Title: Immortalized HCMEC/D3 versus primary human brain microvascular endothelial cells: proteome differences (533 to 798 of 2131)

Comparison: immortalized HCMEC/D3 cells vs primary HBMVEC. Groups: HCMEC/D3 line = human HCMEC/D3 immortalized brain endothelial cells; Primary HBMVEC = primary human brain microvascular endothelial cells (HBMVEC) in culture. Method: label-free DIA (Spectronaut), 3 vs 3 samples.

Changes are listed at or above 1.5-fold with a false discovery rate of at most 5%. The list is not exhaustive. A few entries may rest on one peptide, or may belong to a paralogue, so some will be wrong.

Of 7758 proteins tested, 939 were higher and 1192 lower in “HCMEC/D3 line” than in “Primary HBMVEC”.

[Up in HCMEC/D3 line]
STARD5 (StAR-related lipid transfer protein 5) [3-fold, 3/3 agree]
CGN (Cingulin) [3-fold, 3/3 agree]
KANK2 (KN motif and ankyrin repeat domain-containing protein 2) [3-fold, 3/3 agree]
LZTS2 (Leucine zipper putative tumor suppressor 2) [3-fold, 3/3 agree]
ZBTB38 (Zinc finger and BTB domain-containing protein 38) [3-fold, 3/3 agree]
APOE (Apolipoprotein E) [3-fold, 3/3 agree]
CKS2 (Cyclin-dependent kinases regulatory subunit 2) [3-fold, 3/3 agree]
NEK3 (Serine/threonine-protein kinase Nek3) [3-fold, 3/3 agree]
RFWD3 (E3 ubiquitin-protein ligase RFWD3) [3-fold, 3/3 agree]
YAP1 (Transcriptional coactivator YAP1) [3-fold, 3/3 agree]
FAH (Fumarylacetoacetase) [3-fold, 3/3 agree]
CGAS (Cyclic GMP-AMP synthase) [3-fold, 3/3 agree]
MBIP (MAP3K12-binding inhibitory protein 1) [2.9-fold, 3/3 agree]
SKI (Ski oncogene) [2.9-fold, 3/3 agree]
PSRC1 (Proline/serine-rich coiled-coil protein 1) [2.9-fold, 3/3 agree]
TRPV2 (Transient receptor potential cation channel subfamily V member 2) [2.9-fold, 3/3 agree]
STBD1 (Starch-binding domain-containing protein 1) [2.9-fold, 3/3 agree]
SDC1 (Syndecan-1) [2.9-fold, 3/3 agree]
LNPK (Endoplasmic reticulum junction formation protein lunapark) [2.9-fold, 3/3 agree]
ZNF813 (Zinc finger protein 813) [2.9-fold, 3/3 agree]
CHAF1B (Chromatin assembly factor 1 subunit B) [2.9-fold, 3/3 agree]
NF1 (Neurofibromin) [2.9-fold, 3/3 agree]
ING1 (Inhibitor of growth protein 1) [2.9-fold, 3/3 agree]
WDCP (WD repeat and coiled-coil-containing protein) [2.9-fold, 3/3 agree]
MDC1 (Mediator of DNA damage checkpoint protein 1) [2.9-fold, 3/3 agree]
SLC3A2 (Amino acid transporter heavy chain SLC3A2) [2.8-fold, 3/3 agree]
ECT2 (Protein ECT2) [2.8-fold, 3/3 agree]
PCLAF (PCNA-associated factor) [2.8-fold, 3/3 agree]
PYGB (Glycogen phosphorylase, brain form) [2.8-fold, 3/3 agree]
RPS6KA1 (Ribosomal protein S6 kinase alpha-1) [2.8-fold, 3/3 agree]
FOXC2 (Forkhead box protein C2) [2.8-fold, 3/3 agree]
PHYH (Phytanoyl-CoA dioxygenase, peroxisomal) [2.8-fold, 3/3 agree]
LAMA2 (Laminin subunit alpha-2) [2.8-fold, 3/3 agree]
AURKB (Aurora kinase B) [2.8-fold, 3/3 agree]
SKA1 (SKA complex subunit 1) [2.8-fold, 3/3 agree]
GAS2L3 (GAS2-like protein 3) [2.8-fold, 3/3 agree]
TGFBI (Transforming growth factor-beta-induced protein ig-h3) [2.8-fold, 3/3 agree]
ZNF703 (Zinc finger protein 703) [2.8-fold, 3/3 agree]
BRCA1 (Breast cancer type 1 susceptibility protein) [2.8-fold, 3/3 agree]
RRP36 (Ribosomal RNA processing protein 36 homolog) [2.8-fold, 3/3 agree]
TACC3 (Transforming acidic coiled-coil-containing protein 3) [2.8-fold, 3/3 agree]
DIAPH3 (Protein diaphanous homolog 3) [2.8-fold, 3/3 agree]
ARRB2 (Beta-arrestin-2) [2.8-fold, 3/3 agree]
H1-0 (Histone H1.0) [2.8-fold, 3/3 agree]
FAM83G (Protein FAM83G) [2.8-fold, 2/2 agree]
PRIM1 (DNA primase small subunit) [2.8-fold, 3/3 agree]
TOPORS (E3 ubiquitin-protein ligase Topors) [2.7-fold, 3/3 agree]
MTFR2 (Mitochondrial fission regulator 2) [2.7-fold, 3/3 agree]
ANTXR1 (Anthrax toxin receptor 1) [2.7-fold, 3/3 agree]
ATAD2 (ATPase family AAA domain-containing protein 2) [2.7-fold, 3/3 agree]
CASP8 (Caspase-8) [2.7-fold, 3/3 agree]
JADE2 (E3 ubiquitin-protein ligase Jade-2) [2.7-fold, 3/3 agree]
PARD3 (Partitioning defective 3 homolog) [2.7-fold, 3/3 agree]
ARHGAP11B/ARHGAP11A (Inactive Rho GTPase-activating protein 11B) [2.7-fold, 3/3 agree]
ARRDC1 (Arrestin domain-containing protein 1) [2.7-fold, 3/3 agree]
PLXNA1 (Plexin-A1) [2.7-fold, 3/3 agree]
WDR76 (WD repeat-containing protein 76) [2.7-fold, 3/3 agree]
CENPE (Centromere-associated protein E) [2.7-fold, 3/3 agree]
SUPT20H (Transcription factor SPT20 homolog) [2.7-fold, 3/3 agree]
WDFY2 (WD repeat and FYVE domain-containing protein 2) [2.7-fold, 3/3 agree]
OCC1 (Overexpressed in colon carcinoma 1 protein) [2.7-fold, 3/3 agree]
MYH14 (Myosin-14) [2.7-fold, 3/3 agree]
SYNC (Syncoilin) [2.6-fold, 3/3 agree]
NCAPH2 (Condensin-2 complex subunit H2) [2.6-fold, 3/3 agree]
CD82 (CD82 antigen) [2.6-fold, 3/3 agree]
CCNB2 (G2/mitotic-specific cyclin-B2) [2.6-fold, 3/3 agree]
NXN (Nucleoredoxin) [2.6-fold, 3/3 agree]
CHCHD2 (Coiled-coil-helix-coiled-coil-helix domain-containing protein 2) [2.6-fold, 3/3 agree]
ING3 (Inhibitor of growth protein 3) [2.6-fold, 3/3 agree]
CHRAC1 (Chromatin accessibility complex protein 1) [2.6-fold, 3/3 agree]
WIPF2 (WAS/WASL-interacting protein family member 2) [2.6-fold, 3/3 agree]
CDCA7L (Cell division cycle-associated 7-like protein) [2.6-fold, 3/3 agree]
SUV39H1 (Histone-lysine N-methyltransferase SUV39H1) [2.6-fold, 3/3 agree]
PTPRJ (Receptor-type tyrosine-protein phosphatase eta) [2.6-fold, 3/3 agree]
NHERF1 (Na(+)/H(+) exchange regulatory cofactor NHE-RF1) [2.6-fold, 3/3 agree]
NME2P1 (Putative nucleoside diphosphate kinase) [2.6-fold, 3/3 agree]
TMEM161A (Transmembrane protein 161A) [2.6-fold, 3/3 agree]
LGALSL (Galectin-related protein) [2.6-fold, 3/3 agree]
NCAPD3 (Condensin-2 complex subunit D3) [2.6-fold, 3/3 agree]
ACADS (Short-chain specific acyl-CoA dehydrogenase, mitochondrial) [2.6-fold, 3/3 agree]
SURF2 (Surfeit locus protein 2) [2.6-fold, 3/3 agree]
PLCD3 (1-phosphatidylinositol 4,5-bisphosphate phosphodiesterase delta-3) [2.6-fold, 3/3 agree]
CENPV (Centromere protein V) [2.6-fold, 3/3 agree]
SULT1A3/SULT1A4 (Sulfotransferase 1A3) [2.6-fold, 3/3 agree]
APOBEC3B (DNA dC->dU-editing enzyme APOBEC-3B) [2.5-fold, 3/3 agree]
IGF2R (Cation-independent mannose-6-phosphate receptor) [2.5-fold, 3/3 agree]
ITGA3 (Integrin alpha-3) [2.5-fold, 3/3 agree]
UBE2C (Ubiquitin-conjugating enzyme E2 C) [2.5-fold, 3/3 agree]
MMADHC (Cobalamin trafficking protein CblD) [2.5-fold, 3/3 agree]
SELENBP1 (Methanethiol oxidase) [2.5-fold, 3/3 agree]
ENAH (Protein enabled homolog) [2.5-fold, 3/3 agree]
SFR1 (Swi5-dependent recombination DNA repair protein 1 homolog) [2.5-fold, 3/3 agree]
PTK7 (Inactive tyrosine-protein kinase 7) [2.5-fold, 3/3 agree]
TRAPPC2/TRAPPC2B (Trafficking protein particle complex subunit 2) [2.5-fold, 3/3 agree]
UBE2T (Ubiquitin-conjugating enzyme E2 T) [2.5-fold, 3/3 agree]
ACY1 (Aminoacylase-1) [2.5-fold, 3/3 agree]
PXMP2 (Peroxisomal membrane protein 2) [2.5-fold, 3/3 agree]
NHSL3 (NHS-like protein 3) [2.5-fold, 3/3 agree]
LPXN (Leupaxin) [2.5-fold, 3/3 agree]
TMEM164 (Transmembrane protein 164) [2.5-fold, 3/3 agree]
MALT1 (Mucosa-associated lymphoid tissue lymphoma translocation protein 1) [2.5-fold, 3/3 agree]
GNE (Bifunctional UDP-N-acetylglucosamine 2-epimerase/N-acetylmannosamine kinase) [2.5-fold, 3/3 agree]
SLC4A2 (Anion exchange protein 2) [2.5-fold, 3/3 agree]
FECH (Ferrochelatase, mitochondrial) [2.5-fold, 3/3 agree]
SLC2A1 (Solute carrier family 2, facilitated glucose transporter member 1) [2.5-fold, 3/3 agree]
DEF6 (Differentially expressed in FDCP 6 homolog) [2.5-fold, 3/3 agree]
KIF2C (Kinesin-like protein KIF2C) [2.5-fold, 3/3 agree]
TTPAL (Alpha-tocopherol transfer protein-like) [2.5-fold, 3/3 agree]
NECTIN3 (Nectin-3) [2.5-fold, 3/3 agree]
SGPL1 (Sphingosine-1-phosphate lyase 1) [2.5-fold, 3/3 agree]
PYGM (Glycogen phosphorylase, muscle form) [2.5-fold, 3/3 agree]
TBC1D2 (TBC1 domain family member 2A) [2.5-fold, 3/3 agree]
RBPJ (Recombining binding protein suppressor of hairless) [2.5-fold, 3/3 agree]
BUB1B (Mitotic checkpoint serine/threonine-protein kinase BUB1 beta) [2.5-fold, 3/3 agree]
GPR180 (Integral membrane protein GPR180) [2.5-fold, 3/3 agree]
DNAH11 (Dynein axonemal heavy chain 11) [2.5-fold, 3/3 agree]
CHAF1A (Chromatin assembly factor 1 subunit A) [2.5-fold, 3/3 agree]
TIMM17B (Mitochondrial import inner membrane translocase subunit Tim17-B) [2.5-fold, 3/3 agree]
MYL9 (Myosin regulatory light polypeptide 9) [2.4-fold, 3/3 agree]
PTER (N-acetyltaurine hydrolase) [2.4-fold, 3/3 agree]
LETMD1 (LETM1 domain-containing protein 1) [2.4-fold, 3/3 agree]
FOXJ2 (Forkhead box protein J2) [2.4-fold, 3/3 agree]
SPAG5 (Sperm-associated antigen 5) [2.4-fold, 3/3 agree]
HAUS8 (HAUS augmin-like complex subunit 8) [2.4-fold, 3/3 agree]
GGT5 (Glutathione hydrolase 5 proenzyme) [2.4-fold, 3/3 agree]
NSL1 (Kinetochore-associated protein NSL1 homolog) [2.4-fold, 3/3 agree]
UMAD1 (UBAP1-MVB12-associated (UMA)-domain containing protein 1) [2.4-fold, 2/2 agree]
TMEM167B (Protein kish-B) [2.4-fold, 3/3 agree]
DCBLD2 (Discoidin, CUB and LCCL domain-containing protein 2) [2.4-fold, 3/3 agree]
SLFN11 (Schlafen family member 11) [2.4-fold, 3/3 agree]
AHR (Aryl hydrocarbon receptor) [2.4-fold, 3/3 agree]
TTC39B (Tetratricopeptide repeat protein 39B) [2.4-fold, 3/3 agree]
PUS7L (Pseudouridylate synthase PUS7L) [2.4-fold, 3/3 agree]

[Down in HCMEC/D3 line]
TINAGL1 (Tubulointerstitial nephritis antigen-like) [3.7-fold, 3/3 agree]
FABP5 (Fatty acid-binding protein 5) [3.7-fold, 3/3 agree]
GLG1 (Golgi apparatus protein 1) [3.7-fold, 3/3 agree]
PTPRE (Receptor-type tyrosine-protein phosphatase epsilon) [3.7-fold, 3/3 agree]
ABCA3 (Phospholipid-transporting ATPase ABCA3) [3.7-fold, 3/3 agree]
FAM171A1 (Protein FAM171A1) [3.6-fold, 3/3 agree]
TNFRSF21 (Tumor necrosis factor receptor superfamily member 21) [3.6-fold, 3/3 agree]
BAX (Apoptosis regulator BAX) [3.6-fold, 3/3 agree]
PRAG1 (Inactive tyrosine-protein kinase PRAG1) [3.6-fold, 3/3 agree]
DPYSL4 (Dihydropyrimidinase-related protein 4) [3.6-fold, 3/3 agree]
ATF6B (Cyclic AMP-dependent transcription factor ATF-6 beta) [3.6-fold, 3/3 agree]
ESM1 (Endothelial cell-specific molecule 1) [3.6-fold, 3/3 agree]
WWC3 (Protein WWC3) [3.6-fold, 3/3 agree]
SYNM (Synemin) [3.6-fold, 3/3 agree]
LTBP3 (Latent-transforming growth factor beta-binding protein 3) [3.6-fold, 3/3 agree]
EPHB4 (Ephrin type-B receptor 4) [3.6-fold, 3/3 agree]
LEPROTL1 (Leptin receptor overlapping transcript-like 1) [3.6-fold, 3/3 agree]
PLD1 (Phospholipase D1) [3.6-fold, 3/3 agree]
MAP1A (Microtubule-associated protein 1A) [3.6-fold, 3/3 agree]
ABCD4 (Lysosomal cobalamin transporter ABCD4) [3.6-fold, 3/3 agree]
FARP1 (FERM, ARHGEF and pleckstrin domain-containing protein 1) [3.5-fold, 3/3 agree]
H6PD (GDH/6PGL endoplasmic bifunctional protein) [3.5-fold, 3/3 agree]
DAPK1 (Death-associated protein kinase 1) [3.5-fold, 3/3 agree]
SLC16A7 (Monocarboxylate transporter 2) [3.5-fold, 3/3 agree]
SULT1B1 (Sulfotransferase 1B1) [3.5-fold, 3/3 agree]
ARHGAP31 (Rho GTPase-activating protein 31) [3.5-fold, 3/3 agree]
FADS3 (Fatty acid desaturase 3) [3.5-fold, 3/3 agree]
PRCP (Lysosomal Pro-X carboxypeptidase) [3.5-fold, 3/3 agree]
ADAM15 (Disintegrin and metalloproteinase domain-containing protein 15) [3.5-fold, 3/3 agree]
HHEX (Hematopoietically-expressed homeobox protein HHEX) [3.5-fold, 3/3 agree]
SNRK (SNF-related serine/threonine-protein kinase) [3.5-fold, 3/3 agree]
TRIM47 (E3 ubiquitin-protein ligase TRIM47) [3.4-fold, 3/3 agree]
TECPR1 (Tectonin beta-propeller repeat-containing protein 1) [3.4-fold, 3/3 agree]
NADSYN1 (Glutamine-dependent NAD(+) synthetase) [3.4-fold, 3/3 agree]
CCDC61 (Centrosomal protein CCDC61) [3.4-fold, 3/3 agree]
PICK1 (PRKCA-binding protein) [3.4-fold, 3/3 agree]
SIRT2 (NAD-dependent protein deacetylase sirtuin-2) [3.4-fold, 3/3 agree]
LY96 (Lymphocyte antigen 96) [3.4-fold, 3/3 agree]
RFLNB (Refilin-B) [3.4-fold, 3/3 agree]
ITGB4 (Integrin beta-4) [3.4-fold, 3/3 agree]
GBA2 (Non-lysosomal glucosylceramidase) [3.4-fold, 3/3 agree]
COL13A1 (Collagen alpha-1(XIII) chain) [3.4-fold, 3/3 agree]
LTBP2 (Latent-transforming growth factor beta-binding protein 2) [3.4-fold, 3/3 agree]
GM2A (Ganglioside GM2 activator) [3.4-fold, 3/3 agree]
FKBP7 (Peptidyl-prolyl cis-trans isomerase FKBP7) [3.3-fold, 3/3 agree]
MARCKS (Myristoylated alanine-rich C-kinase substrate) [3.3-fold, 3/3 agree]
NLRP1 (NACHT, LRR and PYD domains-containing protein 1) [3.3-fold, 3/3 agree]
TMED3 (Transmembrane emp24 domain-containing protein 3) [3.3-fold, 3/3 agree]
XXYLT1 (Xyloside xylosyltransferase 1) [3.3-fold, 3/3 agree]
MARCKSL1 (MARCKS-related protein) [3.3-fold, 3/3 agree]
RGS3 (Regulator of G-protein signaling 3) [3.3-fold, 3/3 agree]
ADAM17 (Disintegrin and metalloproteinase domain-containing protein 17) [3.3-fold, 3/3 agree]
MAP4K2 (Mitogen-activated protein kinase kinase kinase kinase 2) [3.3-fold, 3/3 agree]
TGM2 (Protein-glutamine gamma-glutamyltransferase 2) [3.3-fold, 3/3 agree]
TMEM87B (Transmembrane protein 87B) [3.3-fold, 3/3 agree]
TRIM22 (E3 ubiquitin-protein ligase TRIM22) [3.3-fold, 3/3 agree]
ITGA4 (Integrin alpha-4) [3.3-fold, 3/3 agree]
HMOX1 (Heme oxygenase 1) [3.3-fold, 3/3 agree]
TNS1 (Tensin-1) [3.3-fold, 3/3 agree]
ERG (Transcriptional regulator ERG) [3.3-fold, 3/3 agree]
CDC42BPB (Serine/threonine-protein kinase MRCK beta) [3.3-fold, 3/3 agree]
JAM3 (Junctional adhesion molecule C) [3.2-fold, 3/3 agree]
NT5E (5'-nucleotidase) [3.2-fold, 3/3 agree]
PCDH10 (Protocadherin-10) [3.2-fold, 3/3 agree]
SLC6A6 (Sodium- and chloride-dependent taurine transporter) [3.2-fold, 3/3 agree]
KCTD15 (BTB/POZ domain-containing protein KCTD15) [3.2-fold, 3/3 agree]
PREX1 (Phosphatidylinositol 3,4,5-trisphosphate-dependent Rac exchanger 1 protein) [3.2-fold, 3/3 agree]
AFAP1L1 (Actin filament-associated protein 1-like 1) [3.2-fold, 3/3 agree]
NID1 (Nidogen-1) [3.2-fold, 3/3 agree]
KBTBD4 (Kelch repeat and BTB domain-containing protein 4) [3.2-fold, 3/3 agree]
SEMA6B (Semaphorin-6B) [3.2-fold, 3/3 agree]
CTSZ (Cathepsin Z) [3.1-fold, 3/3 agree]
LAMA4 (Laminin subunit alpha-4) [3.1-fold, 3/3 agree]
SEPTIN6 (Septin-6) [3.1-fold, 3/3 agree]
STK26 (Serine/threonine-protein kinase 26) [3.1-fold, 3/3 agree]
LRCH2 (Leucine-rich repeat and calponin homology domain-containing protein 2) [3.1-fold, 3/3 agree]
PACS2 (Phosphofurin acidic cluster sorting protein 2) [3.1-fold, 3/3 agree]
SLC26A11 (Sodium-independent sulfate anion transporter) [3.1-fold, 3/3 agree]
CEP170B (Centrosomal protein of 170 kDa protein B) [3.1-fold, 3/3 agree]
TDG (G/T mismatch-specific thymine DNA glycosylase) [3.1-fold, 3/3 agree]
FAM241A (Uncharacterized protein FAM241A) [3.1-fold, 3/3 agree]
ENPP4 (Bis(5'-adenosyl)-triphosphatase ENPP4) [3.1-fold, 3/3 agree]
CYP27A1 (Sterol 26-hydroxylase, mitochondrial) [3.1-fold, 3/3 agree]
RBMS3 (RNA-binding motif, single-stranded-interacting protein 3) [3.1-fold, 3/3 agree]
HTRA1 (Serine protease HTRA1) [3-fold, 3/3 agree]
ATF6 (Cyclic AMP-dependent transcription factor ATF-6 alpha) [3-fold, 3/3 agree]
SERPINH1 (Serpin H1) [3-fold, 3/3 agree]
CASP10 (Caspase-10) [3-fold, 3/3 agree]
AHNAK2 (Protein AHNAK2) [3-fold, 3/3 agree]
GNGT1 (Guanine nucleotide-binding protein G(T) subunit gamma-T1) [3-fold, 3/3 agree]
BCAT2 (Branched-chain-amino-acid aminotransferase, mitochondrial) [3-fold, 3/3 agree]
IGF2BP1 (Insulin-like growth factor 2 mRNA-binding protein 1) [3-fold, 3/3 agree]
RAC2 (Ras-related C3 botulinum toxin substrate 2) [3-fold, 3/3 agree]
PXDN (Peroxidasin homolog) [3-fold, 3/3 agree]
CARD6 (Caspase recruitment domain-containing protein 6) [3-fold, 3/3 agree]
CYBA (Cytochrome b-245 light chain) [3-fold, 3/3 agree]
PPP1R16B (Protein phosphatase 1 regulatory inhibitor subunit 16B) [3-fold, 3/3 agree]
SGSH (N-sulphoglucosamine sulphohydrolase) [3-fold, 3/3 agree]
LOX (Protein-lysine 6-oxidase) [3-fold, 3/3 agree]
CAV1 (Caveolin-1) [3-fold, 3/3 agree]
GRB14 (Growth factor receptor-bound protein 14) [3-fold, 3/3 agree]
ARMCX1 (Armadillo repeat-containing X-linked protein 1) [3-fold, 3/3 agree]
MYADM (Myeloid-associated differentiation marker) [3-fold, 3/3 agree]
MFSD10 (Major facilitator superfamily domain-containing protein 10) [2.9-fold, 3/3 agree]
AKT1 (RAC-alpha serine/threonine-protein kinase) [2.9-fold, 3/3 agree]
CAPN1 (Calpain-1 catalytic subunit) [2.9-fold, 3/3 agree]
TMEM65 (Transmembrane protein 65) [2.9-fold, 3/3 agree]
EMCN (Endomucin) [2.9-fold, 3/3 agree]
DIPK2B (Divergent protein kinase domain 2B) [2.9-fold, 3/3 agree]
STING1 (Stimulator of interferon genes protein) [2.9-fold, 3/3 agree]
SVIP (Small VCP/p97-interacting protein) [2.9-fold, 3/3 agree]
DIPK2A (Divergent protein kinase domain 2A) [2.9-fold, 3/3 agree]
CBX2 (Chromobox protein homolog 2) [2.9-fold, 3/3 agree]
FXYD5 (FXYD domain-containing ion transport regulator 5) [2.9-fold, 3/3 agree]
DCUN1D3 (DCN1-like protein 3) [2.9-fold, 3/3 agree]
ENC1 (Ectoderm-neural cortex protein 1) [2.9-fold, 3/3 agree]
IDH2 (Isocitrate dehydrogenase [NADP], mitochondrial) [2.9-fold, 3/3 agree]
RALA (Ras-related protein Ral-A) [2.9-fold, 3/3 agree]
ROBO1 (Roundabout homolog 1) [2.9-fold, 3/3 agree]
HPSE (Heparanase) [2.9-fold, 3/3 agree]
TBC1D8B (TBC1 domain family member 8B) [2.9-fold, 3/3 agree]
TTC13 (Tetratricopeptide repeat protein 13) [2.9-fold, 3/3 agree]
CD109 (CD109 antigen) [2.9-fold, 3/3 agree]
SYNPO (Synaptopodin) [2.8-fold, 3/3 agree]
PLAUR (Urokinase plasminogen activator surface receptor) [2.8-fold, 3/3 agree]
ABRACL (Costars family protein ABRACL) [2.8-fold, 3/3 agree]
PRKD2 (Serine/threonine-protein kinase D2) [2.8-fold, 3/3 agree]
RIMS2 (Regulating synaptic membrane exocytosis protein 2) [2.8-fold, 3/3 agree]
FCGRT (IgG receptor FcRn large subunit p51) [2.8-fold, 3/3 agree]
IKBIP (Inhibitor of nuclear factor kappa-B kinase-interacting protein) [2.8-fold, 3/3 agree]
CGNL1 (Cingulin-like protein 1) [2.8-fold, 3/3 agree]
MRC2 (C-type mannose receptor 2) [2.8-fold, 3/3 agree]
PGAP6 (Post-GPI attachment to proteins factor 6) [2.8-fold, 3/3 agree]